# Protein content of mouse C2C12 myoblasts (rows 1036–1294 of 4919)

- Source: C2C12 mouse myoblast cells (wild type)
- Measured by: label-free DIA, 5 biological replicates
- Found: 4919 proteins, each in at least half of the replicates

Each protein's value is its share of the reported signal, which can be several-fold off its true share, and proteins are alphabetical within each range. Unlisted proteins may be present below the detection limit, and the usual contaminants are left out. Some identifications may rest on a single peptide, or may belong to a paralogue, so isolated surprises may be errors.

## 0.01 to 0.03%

| Gene | Description |
| --- | --- |
| Aaas | Aladin |
| Abcf1 | ATP-binding cassette sub-family F member 1 |
| Abr | Active breakpoint cluster region-related protein |
| Acad9 | Complex I assembly factor ACAD9, mitochondrial |
| Aco1 | Cytoplasmic aconitate hydratase |
| Acot13 | Acyl-coenzyme A thioesterase 13 |
| Adk | Adenosine kinase |
| Adprh | ADP-ribosylhydrolase ARH1 |
| Aimp2 | Aminoacyl tRNA synthase complex-interacting multifunctional protein 2 |
| Akap8 | A-kinase anchor protein 8 |
| Anpep | Aminopeptidase N |
| Anxa8 | Annexin A8 |
| Ap1b1 | AP-1 complex subunit beta-1 |
| Ap3m1 | AP-3 complex subunit mu-1 |
| Arl1 | ADP-ribosylation factor-like protein 1 |
| Arl2 | ADP-ribosylation factor-like protein 2 |
| Atp6v0a1 | V-type proton ATPase 116 kDa subunit a 1 |
| Atp6v1h | V-type proton ATPase subunit H |
| Bag6 | Large proline-rich protein BAG6 |
| Bicd2 | Protein bicaudal D homolog 2 |
| Blvra | Biliverdin reductase A |
| C4b | Complement C4-B |
| Cavin2 | Caveolae-associated protein 2 |
| Cdc5l | Cell division cycle 5-like protein |
| Cdk11b | Cyclin-dependent kinase 11B |
| Cdk17 | Cyclin-dependent kinase 17 |
| Cdk4 | Cyclin-dependent kinase 4 |
| Cpsf6 | Cleavage and polyadenylation specificity factor subunit 6 |
| Cycs | Cytochrome c, somatic |
| Dbn1 | Drebrin |
| Dhrs1 | Dehydrogenase/reductase SDR family member 1 |
| Dhx29 | ATP-dependent RNA helicase DHX29 |
| Diaph1 | Diaphanous related formin 1 |
| Dock10 | Dedicator of cytokinesis protein 10 |
| Ebna1bp2 | Probable rRNA-processing protein EBP2 |
| Eef1e1 | Eukaryotic translation elongation factor 1 epsilon-1 |
| Eif1ax | Eukaryotic translation initiation factor 1A, X-chromosomal |
| Eif2a | Eukaryotic translation initiation factor 2A |
| Eif3m | Eukaryotic translation initiation factor 3 subunit M |
| Emc1 | ER membrane protein complex subunit 1 |
| Ergic1 | Endoplasmic reticulum-Golgi intermediate compartment protein 1 |
| Fah | Fumarylacetoacetase |
| Fhl2 | Four and a half LIM domains protein 2 |
| Gclm | Glutamate--cysteine ligase regulatory subunit |
| Gmds | GDP-mannose 4,6 dehydratase |
| Gmps | GMP synthase [glutamine-hydrolyzing] |
| Grb2 | Growth factor receptor-bound protein 2 |
| Grn | Progranulin |
| Gtdc1 | tRNA-queuosine alpha-mannosyltransferase |
| Hectd1 | E3 ubiquitin-protein ligase |
| Hnrnpdl | Heterogeneous nuclear ribonucleoprotein D-like |
| Hspb8 | Heat shock protein beta-8 |
| Igbp1 | Immunoglobulin-binding protein 1 |
| Itga5 | Integrin alpha-5 |
| Jup | Junction plakoglobin |
| Klc1 | Kinesin light chain |
| Kpna6 | Importin subunit alpha-7 |
| Laptm4a | Lysosomal-associated transmembrane protein 4A |
| Larp1 | La-related protein 1 |
| Lman1 | Protein ERGIC-53 |
| Lox | Protein-lysine 6-oxidase |
| M6pr | Cation-dependent mannose-6-phosphate receptor |
| Mpst | 3-mercaptopyruvate sulfurtransferase |
| Mrps27 | Small ribosomal subunit protein mS27 |
| Nckap1 | Nck-associated protein 1 |
| Ncln | BOS complex subunit NCLN |
| Ndrg1 | Protein NDRG1 |
| Ndufa13 | NADH dehydrogenase [ubiquinone] 1 alpha subcomplex subunit 13 |
| Ndufb11 | NADH dehydrogenase [ubiquinone] 1 beta subcomplex subunit 11, mitochondrial |
| Nherf1 | Na(+)/H(+) exchange regulatory cofactor NHE-RF1 |
| Nipsnap2 | Glioblastoma amplified sequence |
| Nolc1 | Nucleolar and coiled-body phosphoprotein 1 |
| Nrdc | Nardilysin |
| Nudcd2 | NudC domain-containing protein 2 |
| Nup155 | Nuclear pore complex protein Nup155 |
| Nup205 | Nucleoporin 205 |
| Nup93 | Nuclear pore complex protein Nup93 |
| Ociad1 | OCIA domain-containing protein 1 |
| Parva | Alpha-parvin |
| Paxbp1 | PAX3- and PAX7-binding protein 1 |
| Pdcd6 | Programmed cell death protein 6 |
| Pgm2 | Phosphopentomutase |
| Plod2 | procollagen-lysine 5-dioxygenase |
| Plod3 | Multifunctional procollagen lysine hydroxylase and glycosyltransferase LH3 |
| Plpbp | Pyridoxal phosphate homeostasis protein |
| Pmm2 | Phosphomannomutase 2 |
| Ppp2r5d | Serine/threonine-protein phosphatase 2A 56 kDa regulatory subunit |
| Psmd9 | 26S proteasome non-ATPase regulatory subunit 9 |
| Psme2 | Proteasome activator complex subunit 2 |
| Ptgis | Prostacyclin synthase |
| Rab3gap1 | Rab3 GTPase-activating protein catalytic subunit |
| Rap1gds1 | Rap1 GTPase-GDP dissociation stimulator 1 |
| Rbm8a | RNA-binding protein 8A |
| Rps6ka3 | Ribosomal protein S6 kinase alpha-3 |
| Rragc | Ras-related GTP-binding protein C |
| Rrm1 | Ribonucleoside-diphosphate reductase large subunit |
| Sbds | Ribosome maturation protein SBDS |
| Sec23a | Protein transport protein Sec23A |
| Sec23b | Protein transport protein Sec23B |
| Sf3a3 | Splicing factor 3A subunit 3 |
| Sh3glb1 | Endophilin-B1 |
| Shmt1 | Serine hydroxymethyltransferase, cytosolic |
| Slc25a12 | Electrogenic aspartate/glutamate antiporter SLC25A12, mitochondrial |
| Slc25a32 | Solute carrier family 25 member 32 |
| Smarca5 | SWI/SNF-related matrix-associated actin-dependent regulator of chromatin subfamily A member 5 |
| Snx5 | Sorting nexin-5 |
| Spag9 | C-Jun-amino-terminal kinase-interacting protein 4 |
| Spcs3 | Signal peptidase complex subunit 3 |
| Srrt | Serrate RNA effector molecule homolog |
| Ston1 | Stonin-1 |
| Stub1 | E3 ubiquitin-protein ligase CHIP |
| Tagln | Transgelin |
| Thoc2 | THO complex subunit 2 |
| Thrap3 | Thyroid hormone receptor-associated protein 3 |
| Timm50 | Mitochondrial import inner membrane translocase subunit TIM50 |
| Tln2 | Talin 2 |
| Tmc5 | Transmembrane channel-like protein 5 |
| Tmem33 | Transmembrane protein 33 |
| Trappc3 | Trafficking protein particle complex subunit 3 |
| Trim47 | E3 ubiquitin-protein ligase TRIM47 |
| Trmt112 | Multifunctional methyltransferase subunit TRM112-like protein |
| Tyw1 | S-adenosyl-L-methionine-dependent tRNA 4-demethylwyosine synthase TYW1 |
| Uba2 | SUMO-activating enzyme subunit 2 |
| Uba6 | Ubiquitin-like modifier-activating enzyme 6 |
| Ubap2l | Ubiquitin-associated protein 2-like |
| Ufd1 | Ubiquitin recognition factor in ER-associated degradation protein 1 |
| Uqcrb | Cytochrome b-c1 complex subunit 7 |
| Vamp7 | Vesicle-associated membrane protein 7 |
| Wasf2 | Actin-binding protein WASF2 |
| Wdr12 | Ribosome biogenesis protein WDR12 |
| Wdr43 | WD repeat-containing protein 43 |
| Ybx3 | Y-box-binding protein 3 |
| Yes1 | Tyrosine-protein kinase Yes |
| Zc3hav1 | Zinc finger CCCH type, antiviral 1 |

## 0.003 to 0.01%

| Gene | Name |
| --- | --- |
| Abcc1 | Multidrug resistance-associated protein 1 |
| Adam10 | Disintegrin and metalloproteinase domain-containing protein 10 |
| Adrm1 | Proteasomal ubiquitin receptor ADRM1 |
| Aifm1 | Apoptosis-inducing factor 1, mitochondrial |
| Aip | AH receptor-interacting protein |
| Akap12 | A-kinase anchor protein 12 |
| Aldh1a1 | Aldehyde dehydrogenase 1A1 |
| Ap1g1 | AP-1 complex subunit gamma-1 |
| Arf6 | ADP-ribosylation factor 6 |
| Arfip1 | Arfaptin-1 |
| Arl3 | ADP-ribosylation factor-like protein 3 |
| Arl6ip5 | PRA1 family protein 3 |
| Ascc1 | Activating signal cointegrator 1 complex subunit 1 |
| Bcap29 | B-cell receptor-associated protein 29 |
| C1qbp | Complement component 1 Q subcomponent-binding protein, mitochondrial |
| Ca13 | Carbonic anhydrase 13 |
| Chmp4b | Charged multivesicular body protein 4b |
| Col1a2 | Collagen alpha-2(I) chain |
| Comt | Catechol O-methyltransferase |
| Cops3 | COP9 signalosome complex subunit 3 |
| Cops5 | COP9 signalosome complex subunit 5 |
| Cpsf2 | Cleavage and polyadenylation specificity factor subunit 2 |
| Cstf2 | Cleavage stimulation factor subunit 2 |
| Ctsa | Lysosomal protective protein |
| Dctn3 | Dynactin subunit 3 |
| Dnajc3 | DnaJ homolog subfamily C member 3 |
| Drg1 | Developmentally-regulated GTP-binding protein 1 |
| Efhd2 | EF hand domain containing 2 |
| Eif5 | Eukaryotic translation initiation factor 5 |
| Eps8 | Epidermal growth factor receptor kinase substrate 8 |
| Exoc4 | Exocyst complex component 4 |
| Fech | Ferrochelatase, mitochondrial |
| Fxr2 | FMR1 autosomal homolog 2 |
| Gale | UDP-glucose 4-epimerase |
| Gar1 | H/ACA ribonucleoprotein complex subunit 1 |
| Gda | Guanine deaminase |
| Gfm1 | Elongation factor G, mitochondrial |
| Gfpt1 | Glutamine--fructose-6-phosphate aminotransferase [isomerizing] 1 |
| Gls | Glutaminase kidney isoform, mitochondrial |
| H1-1 | Histone H1.1 |
| H1-2 | Histone H1.2 |
| Hmgb3 | High mobility group protein B3 |
| Igf2bp2 | Insulin-like growth factor 2 mRNA-binding protein 2 |
| Inpp5k | Inositol polyphosphate 5-phosphatase K |
| Itm2b | Integral membrane protein 2B |
| Itpa | Inosine triphosphate pyrophosphatase |
| Ivd | Isovaleryl-CoA dehydrogenase, mitochondrial |
| Kif23 | Kinesin-like protein KIF23 |
| Kpna4 | Importin subunit alpha-3 |
| Lsm14a | Protein LSM14 homolog A |
| Lsm6 | U6 snRNA-associated Sm-like protein LSm6 |
| Mia3 | Transport and Golgi organization protein 1 homolog |
| Mmp14 | Matrix metalloproteinase-14 |
| Mpc2 | Mitochondrial pyruvate carrier 2 |
| Mrpl13 | Large ribosomal subunit protein uL13m |
| Mrps34 | Small ribosomal subunit protein mS34 |
| Msh2 | DNA mismatch repair protein Msh2 |
| Mta2 | Metastasis-associated protein MTA2 |
| Mtor | Serine/threonine-protein kinase mTOR |
| Ncstn | Nicastrin |
| Ndufs3 | NADH dehydrogenase [ubiquinone] iron-sulfur protein 3, mitochondrial |
| Nif3l1 | NIF3-like protein 1 |
| Nit1 | Deaminated glutathione amidase |
| Nln | Neurolysin, mitochondrial |
| Nop16 | Nucleolar protein 16 |
| Nop2 | NOP2 nucleolar protein |
| Nudt21 | Cleavage and polyadenylation specificity factor subunit 5 |
| Nup160 | Nuclear pore complex protein Nup160 |
| Oxsr1 | Serine/threonine-protein kinase OSR1 |
| P10404 | MLV-related proviral Env polyprotein |
| Pafah1b2 | Platelet-activating factor acetylhydrolase IB subunit alpha2 |
| Pea15 | Astrocytic phosphoprotein PEA-15 |
| Pex16 | Peroxisomal membrane protein PEX16 |
| Pex19 | Peroxisomal biogenesis factor 19 |
| Pfkm | ATP-dependent 6-phosphofructokinase, muscle type |
| Pitpna | Phosphatidylinositol transfer protein alpha isoform |
| Plaa | Phospholipase A-2-activating protein |
| Plod1 | Procollagen-lysine,2-oxoglutarate 5-dioxygenase 1 |
| Pmpca | Mitochondrial-processing peptidase subunit alpha |
| Polr2l | DNA-directed RNA polymerases I, II, and III subunit RPABC5 |
| Ppig | Peptidyl-prolyl cis-trans isomerase G |
| Rab1b | Ras-related protein Rab-1B |
| Rab3gap2 | RAB3 GTPase activating protein subunit 2 |
| Ranbp2 | E3 SUMO-protein ligase RanBP2 |
| Rbmxl1 | RNA binding motif protein, X-linked-like-1 |
| Renbp | N-acylglucosamine 2-epimerase |
| Rexo2 | Oligoribonuclease, mitochondrial |
| Rhob | Rho-related GTP-binding protein RhoB |
| Rrm2 | Ribonucleoside-diphosphate reductase subunit M2 |
| Rrp1 | Ribosomal RNA processing protein 1 homolog A |
| Scrn1 | Secernin-1 |
| Sgpl1 | Sphingosine-1-phosphate lyase 1 |
| Slc12a2 | Solute carrier family 12 member 2 |
| Slc29a1 | Equilibrative nucleoside transporter 1 |
| Snrpa | U1 small nuclear ribonucleoprotein A |
| Snrpc | U1 small nuclear ribonucleoprotein C |
| Snw1 | SNW domain-containing protein 1 |
| Sord | Sorbitol dehydrogenase |
| Sptlc2 | Serine palmitoyltransferase 2 |
| Src | Proto-oncogene tyrosine-protein kinase Src |
| Srp54 | Signal recognition particle subunit SRP54 |
| Stoml2 | Stomatin-like protein 2, mitochondrial |
| Strn | Striatin |
| Supt5h | Transcription elongation factor SPT5 |
| Surf4 | Surfeit locus protein 4 |
| Tbc1d15 | TBC1 domain family member 15 |
| Tcirg1 | V-type proton ATPase subunit a |
| Thoc6 | THO complex subunit 6 homolog |
| Thop1 | Thimet oligopeptidase |
| Tiprl | TIP41-like protein |
| Tomm70 | Mitochondrial import receptor subunit TOM70 |
| Tp53bp1 | TP53-binding protein 1 |
| Tpr | Nucleoprotein TPR |
| Triobp | TRIO and F-actin-binding protein |
| Ttc1 | Tetratricopeptide repeat protein 1 |
| Uba5 | Ubiquitin-like modifier-activating enzyme 5 |
| Ube2t | Ubiquitin-conjugating enzyme E2 T |
| Ubl5 | Ubiquitin-like protein 5 |
| Uqcrh | Cytochrome b-c1 complex subunit 6, mitochondrial |
| Urod | Uroporphyrinogen decarboxylase |
| Usp4 | Ubiquitin carboxyl-terminal hydrolase 4 |
| Washc5 | WASH complex subunit 5 |
| Xpot | Exportin-T |
| Zc3h11a | Zinc finger CCCH domain-containing protein 11A |
| Znf706 | Zinc finger protein 706 |